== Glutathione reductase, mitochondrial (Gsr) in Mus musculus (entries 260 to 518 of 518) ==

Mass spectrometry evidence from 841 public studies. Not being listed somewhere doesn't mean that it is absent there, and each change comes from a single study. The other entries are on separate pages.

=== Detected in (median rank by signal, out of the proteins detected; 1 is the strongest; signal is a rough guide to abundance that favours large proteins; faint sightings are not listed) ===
- heart infarct border zone: #1000 of 2900 (1 study)
- MIN6 cells: #1400 of 5600 (2 studies, 1100 to 1800)
- brown adipose tissue: #1300 of 4500 (10 studies, middle half 1100 to 1600)
- somites: #1600 of 7500 (1 study)
- prefrontal cortex: #1400 of 5600 (4 studies, 1200 to 1800)
- B16 cells: #1400 of 5600 (1 study)
- ML-1 cells: #1600 of 7000 (1 study)
- head: #1500 of 5800 (1 study)
- cortical neurons (Mus musculus with West Nile virus): #1400 of 4800 (1 study)
- Y1 cells: #1100 of 3400 (1 study)
- bone marrow-derived dendritic cells (Mus musculus with Murine coronavirus): #990 of 2600 (1 study)
- extensor digitorum longus muscle: #1100 of 3400 (2 studies, 730 to 1600)
- anterior presomitic mesoderm: #1700 of 7500 (1 study)
- E0771 cells: #1500 of 6000 (1 study)
- cone photoreceptors: #670 of 1100 (1 study)
- brain: #1400 of 5000 (41 studies, middle half 1100 to 1600)
- circle of Willis: #1300 of 4000 (1 study)
- C2C12 myotubes: #1200 of 3700 (4 studies, 720 to 1300)
- EpH4 cells: #880 of 1800 (1 study)
- skeletal muscle: #1200 of 3200 (16 studies, middle half 840 to 1300)
- naive CD4+ T cells: #1200 of 3500 (4 studies, 510 to 2700)
- right ventricle: #1400 of 4800 (4 studies, 780 to 1600)
- activated T cells: #1000 of 2300 (1 study)
- primary myoblasts: #1500 of 5000 (2 studies, 1100 to 2000)
- metaphase II oocytes: #870 of 1600 (1 study)
- paw skin: #1800 of 6900 (2 studies, 1700 to 1900)
- cerebrospinal fluid: #930 of 1900 (4 studies, 350 to 1300)
- superior mesenteric artery: #1100 of 2400 (1 study)
- embryonic cerebral cortex: #1700 of 6200 (2 studies, 1600 to 1800)
- pericytes: #1500 of 5000 (1 study)
- mast cells: #1800 of 6600 (1 study)
- heart: #1400 of 3900 (31 studies, middle half 1100 to 1800)
- diaphragm: #1700 of 6100 (1 study)
- heart left ventricle: #1200 of 2900 (7 studies, 800 to 1400)
- skin fibroblasts: #1600 of 5400 (1 study)
- Pfa1 embryonic fibroblasts: #1200 of 2800 (1 study)
- astrocytes: #1800 of 6800 (2 studies, 1500 to 2100)
- muscle satellite cells: #1200 of 2700 (1 study)
- cardiomyocytes: #950 of 1800 (3 studies, 920 to 970)
- activated splenocytes: #1600 of 5000 (1 study)
- Paneth cells (Mus musculus with Salmonella enterica): #1500 of 4600 (1 study)
- oocytes and preimplantation embryos: #1200 of 2600 (1 study)
- epididymal white adipose tissue: #1600 of 4800 (5 studies, 580 to 1900)
- mammary xenograft tumor (Homo sapiens with Mus musculus): #2100 of 8100 (1 study)
- Paneth cells: #1600 of 4600 (1 study)
- activated CD4+ T cells: #1600 of 4600 (2 studies, 1600 to 1700)
- cultured hippocampal neurons: #1600 of 4400 (1 study)
- dentate gyrus granule cell layer: #1500 of 3700 (1 study)
- cortical neurons: #1800 of 5200 (8 studies, middle half 1400 to 2000)
- fibroblasts: #2000 of 6400 (2 studies, 1500 to 2500)
- preMegE bone marrow progenitors: #1600 of 4200 (1 study)
- triceps brachii muscle: #1100 of 2000 (1 study)
- primary neurons: #2400 of 9200 (1 study)
- primary hepatocytes: #1800 of 4900 (2 studies, 1200 to 2300)
- corpus callosum: #1800 of 5100 (2 studies, 1400 to 2200)
- motor cortex: #1200 of 2100 (1 study)
- ventral tegmental area: #1400 of 3200 (1 study)
- forebrain excitatory neurons: #1800 of 4700 (1 study)
- suprachiasmatic nucleus: #1000 of 1500 (1 study)
- round spermatids: #2000 of 6100 (2 studies, 1200 to 2900)
- cardiac outflow tract: #2100 of 6200 (1 study)
- preCFU-E bone marrow progenitors: #1800 of 4400 (1 study)
- skeletal muscle fibers: #1100 of 1700 (2 studies, 950 to 1300)
- KPK cells: #1700 of 3700 (1 study)
- Th2 cells: #2300 of 7200 (2 studies, 2000 to 2700)
- hippocampal slice culture: #1200 of 1800 (1 study)
- back skin: #1700 of 3600 (1 study)
- neuroblastoma tumor: #2700 of 8200 (2 studies, 2300 to 3100)
- BMA3.1A7 cells: #2200 of 5500 (1 study)
- hippocampal CA pyramidal cell layer: #1900 of 3800 (1 study)
- lymph node fibroblastic reticular cells: #1600 of 2800 (1 study)
- forepaw: #1900 of 3500 (1 study)
- cortical GFP-negative cells: #2000 of 3900 (2 studies, 1800 to 2300)
- hematopoietic stem cells: #2300 of 5100 (2 studies, 240 to 4400)
- embryo head: #2800 of 7400 (1 study)
- spinal cord stem cell cultures: #2500 of 4900 (1 study)
- KP-1 cells: #2200 of 3600 (1 study)
- induced regulatory T cells: #2300 of 3800 (1 study)
- calvarial osteoblasts: #2600 of 4800 (1 study)
- activated B cells: #3400 of 7800 (2 studies, 2800 to 4100)
- fetal liver HSPCs: #2500 of 3800 (1 study)
- B cells: #3300 of 6800 (2 studies, 3000 to 3600)
- marginal zone B cells: #2900 of 4900 (1 study)
- splenic marginal zone B cells: #2900 of 4900 (1 study)
- spleen B cells: #3300 of 5900 (2 studies, 3100 to 3600)

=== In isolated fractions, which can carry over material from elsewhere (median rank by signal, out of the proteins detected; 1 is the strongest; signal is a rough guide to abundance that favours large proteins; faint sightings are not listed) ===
- bone marrow neutrophils, neutrophil extracellular traps: #35 of 4600 (1 study)
- bone marrow neutrophils, neutrophil extracellular traps (Mus musculus with SFTS virus): #52 of 4200 (1 study)
- bone marrow c-Kit+ cells, culture medium: #53 of 1000 (1 study)
- mast cells, secretome: #34 of 340 (1 study)
- bone marrow, cytoplasm: #190 of 7300 (1 study)
- bone marrow, membranes: #230 of 8500 (1 study)
- hepatocytes, culture medium: #140 of 1400 (1 study)
- mast cell intracellular traps, secretome: #81 of 440 (1 study)
- bone marrow-derived macrophages, culture medium: #140 of 1200 (1 study)
- 8661 pancreatic cancer cells, culture medium: #220 of 2600 (1 study)
- 9091 pancreatic cancer cells, culture medium: #260 of 2700 (1 study)
- brain microvessels, microvascular fragments: #520 of 9100 (1 study)
- pancreatic cancer cells, culture medium: #300 of 2800 (1 study)
- gonadal white adipocytes, culture medium: #470 of 6900 (1 study)
- MIN6 cells, culture medium: #220 of 1100 (1 study)
- mesothelial cells, cytosol: #440 of 4200 (1 study)
- Renca cells, extracellular vesicles: #220 of 840 (1 study)
- kidney, mitochondria: #310 of 1600 (1 study)
- kidney, extracted fraction: #380 of 2300 (1 study)
- primary hepatocytes, culture medium: #430 of 2900 (1 study)
- retina outer nuclear layer, outer nuclear layer: #470 of 3200 (1 study)
- cancer-associated fibroblasts, culture medium: #500 of 3400 (1 study)
- small intestinal epithelial cells, cytosol: #600 of 4900 (1 study)
- reprogrammed hepatocytes, culture medium: #350 of 1700 (1 study)
- liver, post-nuclear supernatant: #550 of 3800 (1 study)
- skeletal muscle, cytosol: #350 of 1500 (1 study)
- liver, cytoplasm: #760 of 6600 (1 study)
- brain, membranes: #320 of 1100 (1 study)
- retina photoreceptor segments, photoreceptor segments: #530 of 3000 (1 study)
- heart left ventricle, soluble fraction: #610 of 3800 (1 study)
- cortical cultures, culture medium: #500 of 2500 (1 study)
- lung, soluble fraction: #430 of 1900 (1 study)
- pancreas, soluble fraction: #630 of 4000 (1 study)
- iKras PDAC cells, OOPS organic phase: #540 of 2600 (1 study)
- cerebral cortex, cytosol: #1000 of 8200 (1 study)
- hepatic stellate cells, cytosol: #650 of 3100 (1 study)
- hippocampus, cytosol: #1000 of 7800 (1 study)
- primary hepatocytes, insoluble fraction: #570 of 2200 (1 study)
- cortical cultures, culture medium (Mus musculus with Human alphaherpesvirus 1): #630 of 2600 (1 study)
- MH-S cells, extracellular vesicles: #840 of 4300 (1 study)
- embryonic fibroblasts, cytoplasm: #580 of 2000 (1 study)
- heart, mitochondria: #730 of 3000 (1 study)
- stem cells, chromatin: #890 of 4300 (1 study)
- astrocytes, culture medium: #810 of 3400 (1 study)
- embryonic stem cells, cytosol: #840 of 3300 (1 study)
- liver, membranes: #880 of 3500 (1 study)
- C2C12 cells, cytoplasm: #1300 of 6900 (1 study)
- brain, synaptoneurosomes: #1000 of 4300 (1 study)
- brown adipose tissue, mitochondria: #1100 of 4300 (1 study)
- cerebral cortex, synaptosomes: #1500 of 8100 (1 study)
- cerebral cortex, synaptoneurosomes: #1700 of 8600 (1 study)
- embryonic stem cells, nucleus: #1200 of 4200 (1 study)
- hippocampus, synaptosomes: #1500 of 6600 (2 studies, 1300 to 1700)
- small intestinal epithelial cells, membranes: #1500 of 6400 (1 study)
- mesothelial cells, membranes: #1600 of 6000 (1 study)
- kidney, nuclear extract: #1900 of 7200 (1 study)
- striatum, synaptosomes: #2000 of 7800 (1 study)
- embryonic stem cells, chromatin: #2200 of 7900 (1 study)

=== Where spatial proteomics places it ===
- cytosol: RAW264.7 cells
- mitochondrion: cortical neurons

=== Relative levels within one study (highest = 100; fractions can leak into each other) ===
- kidney mitochondria 100, liver mitochondria 41, brown adipose tissue mitochondria 15, heart mitochondria 9
- kidney 100, liver 60, brain 43
- kidney 100, lung 75, thymus 62, spleen 37
- cultured microglia 100, BV-2 cells 61, microglia 45
- kidney 100, liver 65, brain 36
- kidney 100, skeletal muscle 63, gonadal adipose tissue 39, liver 37, down to spleen 15
- fractions of neural stem cells: cytosol 100, whole 45, nucleus 6
- fractions of 4T1 cells: motile vesicles 100, 2800 g pellet 22, large extracellular vesicles 15, blebbisomes 9, down to small extracellular vesicles 4

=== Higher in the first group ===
- TLR9 ligand added vs none, in wild-type B cells stimulated with anti-IgM and anti-CD40 [splenic CD23+ B cells from mice, purified and stimulated in vitro]: 1.9-fold (n=4)
- TLR9 ligand added vs none, in Rock1 knockout B cells stimulated with anti-IgM and anti-CD40 [splenic CD23+ B cells from mice, purified and stimulated in vitro]: 1.8-fold (n=4)
- 5 days after Trypanosoma brucei brucei infection vs before infection, in haptoglobin-knockout mice [blood plasma of haptoglobin-knockout mice]: 2.3-fold (n=4)
- M1 polarisation vs M0, wild-type macrophages [conditioned medium (secretome) of cultured wild-type mouse bone marrow-derived macrophages]: 1.6-fold (n=4)
- leukemia with heterozygous mutant IL7R vs control pro/pre-B cells [sorted CD45-intermediate B220-intermediate IgM-negative pro- and pre-B cell precursors from bone marrow of mice]: 7-fold (n=3)
- LPS (48 h) vs unchallenged, wild type mice [bronchoalveolar lavage fluid of mice]: 1.7-fold
- LPS (48 h) vs unchallenged, mannose receptor knockout mice [bronchoalveolar lavage fluid of mice]: 1.5-fold
- day 3 vs day 0 of reprogramming, wild-type [mouse embryonic fibroblasts and early iPSC colonies during reprogramming with Yamanaka factors]: 2.4-fold (n=3)
- day 3 vs day 0 of reprogramming, CYLD-deficient [mouse embryonic fibroblasts and early iPSC colonies during reprogramming with Yamanaka factors]: 1.5-fold (n=3)
- Lonp1 siRNA knockdown (48 h) vs non-targeting siRNA [immortalized mouse embryonic fibroblasts]: 1.6-fold (n=3)
- 8 weeks high-fat diet vs 8 weeks regular chow [epididymal visceral white adipose tissue of mice]: 2-fold (n=5)
- 4 weeks high-fat diet then 4 weeks chow vs 8 weeks regular chow [epididymal visceral white adipose tissue of mice]: 2.3-fold (n=5)
- medium from Atg7 knockout adipocytes vs medium from wild type adipocytes, both on high-fat diet [medium conditioned for 24 h by gonadal white adipose tissue adipocytes from high-fat-diet-fed mice]: 2.8-fold (n=4)
- Ssbp1 knockout vs control [ultrapure mitochondria isolated from hearts of 17-week-old mice]: 1.8-fold (n=5)
- heterozygous Chchd10 mutant knock-in vs wild type [heart tissue of mice]: 2-fold (n=4)
- Polrmt knockout vs control [Percoll-purified mitochondria from hearts of mice]: 1.8-fold (n=9)
- Tfam knockout vs control [Percoll-purified mitochondria from hearts of mice]: 3.5-fold (n=2)
- Mterf4 knockout vs control [Percoll-purified mitochondria from hearts of mice]: 3.9-fold (n=4)
- Lrpprc knockout vs control [Percoll-purified mitochondria from hearts of mice]: 1.8-fold (n=3)
- Twnk knockout vs control [Percoll-purified mitochondria from hearts of mice]: 2.5-fold (n=3)
- day 4 neutrophils vs day 0 progenitors, control cells [neutrophils differentiated from mouse Hoxb8 cells for 4 days vs mouse Hoxb8 cell-derived progenitors, before differentiation]: 4.1-fold (n=3)
- LPS (24 h) vs untreated, in wild type cells [immortalized adult-derived mouse microglial (IMG) cells]: 1.7-fold (n=3)
- LPS (24 h) vs untreated, in Kdm5b knockout cells [immortalized adult-derived mouse microglial (IMG) cells]: 1.7-fold (n=3)
- Pam3CSK4 (100 ng/mL, 6 h) vs untreated [immortalized bone-marrow-derived macrophages from mice]: 2.8-fold (n=3)
- extracellular Kdo2-lipid A (1 ng/mL, 24 h) vs untreated [immortalized bone-marrow-derived macrophages from mice]: 2.5-fold (n=3)
- transfected Kdo2-lipid A (1 ng/mL, 24 h) vs untreated [immortalized bone-marrow-derived macrophages from mice]: 2.1-fold (n=3)
- Pam3CSK4 priming then transfected Kdo2-lipid A vs untreated [immortalized bone-marrow-derived macrophages from mice]: 3.5-fold (n=3)
- Pam3CSK4 priming then transfected lipid IVa vs untreated [immortalized bone-marrow-derived macrophages from mice]: 2.2-fold (n=3)
- LPS (24 h) vs untreated [immortalized mouse macrophages (wild type)]: 1.7-fold (n=3)
- high-fat diet-induced obesity vs chow-fed control [inguinal white adipose tissue of adult male C57BL/6J mice]: 1.8-fold (n=5)
- Keap1 knockdown vs wild type [mitochondria-enriched fractions from early-passage intestinal organoids of C57BL/6 mice]: 3-fold (n=3)
- differentiated enterocyte-like state (Wnt inhibition with IWP-2) vs crypt-like state (Wnt stimulation with CHIR99021) [culture medium of mini-gut organoids grown from mouse Lgr5+ intestinal stem cells]: 2.1-fold (n=2)
- 4 weeks vs 1 week of age [kidney of C57BL/6J mice]: 1.6-fold (n=10)
- hepatocyte-specific HyD-LIR-Venus expression (Alb-Cre) vs HyD-LIR flox/flox control without Cre [livers of 5-week-old HyD-LIR flox/flox mice]: 4.4-fold
- hepatocyte-specific Atg7 knockout vs control [cytoplasmic fraction of livers from 3-month-old C57BL/6 mice]: 5.8-fold
- hepatocyte Atg7 knockout with p62 S351A vs control [cytoplasmic fraction of livers from 3-month-old C57BL/6 mice]: 2.7-fold
- LPS vs saline control [lung of adult male C57BL/6 mice]: 1.6-fold (n=3)
- LPS plus insulin vs saline control [lung of adult male C57BL/6 mice]: 1.7-fold (n=3)
- Neisseria OMVs (50 µg/mL, 24 h) vs PBS [mouse macrophages in culture]: 1.8-fold (n=3)
- tirapazamine-resistant subline (kept in 5 µM tirapazamine) vs parental line [mouse MH22a hepatoma cells]: 1.8-fold (n=3)
- 4F mini-oocytes (day 21) vs in vivo fully grown oocytes [oocyte-like cells (mini-oocytes) induced in culture from mouse embryonic stem cells vs fully grown oocytes collected from ovaries of mice]: 1.7-fold (n=3)
- monocytic MDSC vs TAM [purified monocytic myeloid-derived suppressor cells differentiated ex vivo from bone marrow of C57BL/6 mice vs ex vivo differentiated bone marrow-derived myeloid cells of C57BL/6 mice cultured in B16F0-MCSF conditioned medium]: 5.8-fold (n=3)
- Mettl9 knockout vs wild type [neural stem cells differentiated in culture from mouse E14 embryonic stem cells]: 1.9-fold (n=3)
- valinomycin with oleic acid vs valinomycin alone [mouse NIH-3T3 fibroblasts]: 7.9-fold (n=3)
- hormone pellet (8 weeks) vs untreated [prostate tissue of mice]: 2.6-fold (n=7)
- skin incision vs sham [skin of mice]: 2.1-fold (n=3)
- corneal abrasion (18 h) vs basal, in Pax6+/+ mice [tears of adult female mice]: 1.9-fold (n=5)
- corneal abrasion (18 h) vs basal, in Pax6+/- mutant mice [tears of adult male mice]: 3.2-fold (n=5)

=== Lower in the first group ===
- low-quality vs standard-quality feeder layer, medium at 16 h [conditioned medium of lethally irradiated mouse 3T3-J2 fibroblast feeder cells]: 1.7-fold (n=3)
- blastocyst vs full-grown oocyte [blastocysts from C57BL/6J female x PWK/PhJ male mice, cultured in vitro from 8-cell embryos vs full-grown oocytes of C57BL/6J female mice]: 2.2-fold (n=2)
- GATA-2 -77 enhancer mutant vs wild type [FACS-sorted blood progenitor cells from mice]: 1.7-fold (n=3)
- aged vs postnatal day 25 [brain of mice]: 2.2-fold (n=3)
- CD3/CD28 stimulation for 48 h vs not stimulated, Foxk1 knockout [CD8+ T cells from wild-type mice]: 3.6-fold (n=4)
- neonatal vs normal-hearing adult [cochleae of male BALB/c mice vs cochleae of adult male BALB/c mice]: 2.2-fold (n=3)
- DSS colitis day 38 vs healthy [decellularized extracellular matrix of colon from mice]: quantified only in healthy (n=5)
- DSS colitis day 80 vs healthy [decellularized extracellular matrix of colon from mice]: quantified only in healthy (n=5)
- wild-type C. rodentium-attached cells (6 dpi) vs uninfected [EpCAM+ colonic epithelial cells sorted from distal colon of C57BL/6 mice]: 1.4-fold (n=3)
- CYLD-deficient vs wild-type, day 3 of reprogramming [mouse embryonic fibroblasts and early iPSC colonies during reprogramming with Yamanaka factors]: 1.6-fold (n=3)
- CYLD-deficient vs wild-type, day 4 of reprogramming [mouse embryonic fibroblasts and early iPSC colonies during reprogramming with Yamanaka factors]: 2.1-fold (n=3)
- 72 h of epiblast-like cell induction vs untreated [mouse embryonic stem cells (E14TG2a) differentiated towards epiblast-like cells]: 1.7-fold (n=4)
- serum/LIF steady state vs 2iL ground state [mouse E14Tg2a embryonic stem cells]: 4.4-fold (n=3)
- epiblast-like stem cells (72 h) vs 2iL ground state [mouse E14Tg2a embryonic stem cells]: 2.4-fold (n=3)
- 2iL to serum/LIF for 1 day vs 2iL [mouse E14Tg2a embryonic stem cells]: 2.1-fold (n=3)
- 2iL to serum/LIF for 3 days vs 2iL [mouse E14Tg2a embryonic stem cells]: 2.6-fold (n=3)
- 2iL to serum/LIF for 7 days vs 2iL [mouse E14Tg2a embryonic stem cells]: 2.9-fold (n=3)
- Nrf2 knockout vs wild type [hippocampus of mice]: 1.6-fold (n=6)
- extracellular lipid IVa vs extracellular Kdo2-lipid A (1 ng/mL, 24 h) [immortalized bone-marrow-derived macrophages from mice]: 2.5-fold (n=3)
- LPS (6 h) vs untreated, in MARCKS knockout cells [immortalized mouse macrophages with CRISPR MARCKS knockout]: 1.6-fold (n=3)
- unilateral ureteral obstruction vs sham operation [kidney of adult mice]: 2.1-fold (n=5)
- p62 S351A knock-in vs p62 wild type, both with hepatocyte Atg7 knockout [cytoplasmic fraction of livers from 3-month-old C57BL/6 mice]: 2.2-fold
- p62 T352A knock-in vs p62 wild type, both with hepatocyte Atg7 knockout [cytoplasmic fraction of livers from 3-month-old C57BL/6 mice]: 5.1-fold
- 24 h activation with anti-CD3/CD28 vs resting, young mice [naive CD4+ T cells purified from spleens of mice]: 1.5-fold (n=3)
- valinomycin vs vehicle [mouse NIH-3T3 fibroblasts]: 6-fold (n=3)
- activated (CD11a-positive) vs control (CD11a-negative) CD4+ T cells, in wild-type mice [flow-sorted splenic CD4+ T cells from Plasmodium chabaudi-infected mice at day 6 of infection]: 4.8-fold (n=3)
- activated (CD11a-positive) vs control (CD11a-negative) CD4+ T cells, in P2rx7 knockout mice [flow-sorted splenic CD4+ T cells from Plasmodium chabaudi-infected mice at day 6 of infection]: 5.6-fold (n=3)
- Stat3 S727 mutant vs wild type [in vitro differentiated Th17 T cells from mouse]: 3.1-fold (n=4)

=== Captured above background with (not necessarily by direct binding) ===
- BMAL1 pull-down vs IgG control, with benzonase [benzonase-treated chromatin immunoprecipitates from formaldehyde-crosslinked liver of C57BL/6N mice]: 2.2-fold (n=4)
- APEX2-CCNF biotinylation with biotin-phenol vs without biotin-phenol [streptavidin pull-downs from mouse N2a cells stably expressing myc-APEX2-CCNF]: quantified only in with biotin-phenol (n=3)

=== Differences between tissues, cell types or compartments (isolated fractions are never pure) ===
- MoVes vs small EVs [extracellular vesicles from mouse 4T1 breast cancer cells]: 31-fold higher (n=3)
- MoVes vs large EVs [extracellular vesicles from mouse 4T1 breast cancer cells]: 5.7-fold higher (n=3)
- brain capillary fraction vs whole brain lysate [Mus musculus]: 1.8-fold lower (n=4)
- isolated brain endothelial cells vs full brain tissue [Mus musculus]: 1.9-fold higher (n=4)
- cerebellum vs hippocampus, males [Mus musculus synaptic membranes]: 2.7-fold higher (n=4)
- GFP-positive interneurons vs GFP-negative cells, both sham [Mus musculus]: 1.7-fold lower (n=6)
- cTECs vs mTECs [Mus musculus]: 1.4-fold higher (n=3)
- BFP-positive vs reporter-negative cells [FACS-sorted cells from mouse embryonic stem cell-derived gastruloids]: 1.7-fold higher (n=3)
- heart vs skeletal muscle [Mus musculus]: 1.7-fold lower (n=4)
- kidney vs liver [Mus musculus mitochondria]: 2.2-fold higher (n=5)
- kidney vs brain [Mus musculus]: 2.3-fold higher (n=2)
- kidney vs brain [Mus musculus]: 2.7-fold higher (n=2)
- kidney vs liver, ZT4 [Mus musculus nuclear extract]: 2.1-fold higher (n=3)
- kidney vs liver, ZT7 [Mus musculus nuclear extract]: 2.3-fold higher (n=3)
- Lgr5-high cells vs Lgr5-low cells [Mus musculus]: 1.6-fold lower (n=12)
- liver vs heart [Mus musculus mitochondria]: 4.4-fold higher (n=5)
- liver vs brain [Mus musculus]: 1.4-fold higher (n=2)
- liver vs brain [Mus musculus]: 1.8-fold higher (n=2)
- lung vs kidney [Mus musculus]: 1.6-fold lower (n=3)
- lung vs liver, ZT7 [Mus musculus nuclear extract]: 2.3-fold higher (n=3)
- nucleus vs whole cell input [mouse neural stem cells]: 7.9-fold lower (n=4)
- nucleus vs cytosol [mouse neural stem cells]: 18-fold lower (n=4)
- podocytes vs endothelial cells [Mus musculus]: 1.8-fold lower (n=5)
- TIS vs parental cell lysate [Mus musculus T-cell blasts]: 3.5-fold lower (n=3)
- exosomes vs parental cell lysate [Mus musculus T-cell blasts]: 5.4-fold lower (n=3)
- TIS vs parental cell lysate [Mus musculus T-cell blasts]: 5.8-fold lower (n=3)

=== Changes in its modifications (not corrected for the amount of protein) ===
- S29 phosphorylation (P47791): JAK2 V617F vs wild-type JAK2, both untreated [mouse Ba/F3 pro-B cells expressing JAK2]: 28-fold lower (n=4)
- S29 phosphorylation (P47791): Fgfr2 lacking exon 18 overexpression vs GFP [mouse NMuMG mammary epithelial cells stably expressing the indicated construct]: 1.5-fold lower (n=4)